## CELE_F28B3.10 – Chloride channel protein CLC-d, Caenorhabditis elegans [Q95R11]

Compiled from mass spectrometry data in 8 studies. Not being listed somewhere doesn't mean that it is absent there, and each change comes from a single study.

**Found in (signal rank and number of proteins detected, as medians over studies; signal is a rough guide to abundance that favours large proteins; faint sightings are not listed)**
  intestine; #1300 of 2100 (1 study)
  gonad; #1500 of 2500 (1 study)
  young adult; #2100 of 5200 (2 studies, 1200 to 3000)
  whole body; #2500 of 5100 (3 studies, 1700 to 2700)
  whole animal; #2900 of 5500 (2 studies, 2500 to 3200)

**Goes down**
  tif-1A RNAi vs control RNAi at adult day 12, in whole adult Caenorhabditis elegans worms fed E. coli HT115: 1.5-fold (n=5)